PTPN1 – Tyrosine-protein phosphatase non-receptor type in Macaca fascicularis [A0A2K5V6V0]

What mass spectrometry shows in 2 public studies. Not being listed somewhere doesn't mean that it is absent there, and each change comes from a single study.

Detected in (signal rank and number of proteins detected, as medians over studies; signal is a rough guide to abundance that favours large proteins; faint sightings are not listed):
* spinal cord — #3100 of 5200 (1 study)
* liver — #3000 of 4300 (1 study)
* cerebral cortex — #3600 of 5300 (1 study)